# Txk (Tyrosine-protein kinase TXK) in Mus musculus

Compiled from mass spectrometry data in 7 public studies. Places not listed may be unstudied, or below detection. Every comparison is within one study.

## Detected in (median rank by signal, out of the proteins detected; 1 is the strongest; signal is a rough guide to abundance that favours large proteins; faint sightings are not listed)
* natural killer cells  no. 2300 of 4600 (1 study)
* T cells  no. 3100 of 5700 (2 studies, 2700 to 3500)
* T-cell blasts  no. 2900 of 4100 (1 study)
* CD8 T cells  no. 4500 of 6600 (3 studies, 4300 to 4700)

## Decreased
* CD3/CD28 stimulation for 48 h vs not stimulated, Foxk1 knockout — CD8+ T cells from wild-type mice — 5.1× (n=4)

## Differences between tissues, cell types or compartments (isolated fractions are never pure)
* TIS vs parental cell lysate — Mus musculus T-cell blasts — 2.9× higher (n=3)
* exosomes vs parental cell lysate — Mus musculus T-cell blasts — 4.2× higher (n=3)
* TIS vs parental cell lysate — Mus musculus T-cell blasts — 4.4× higher (n=3)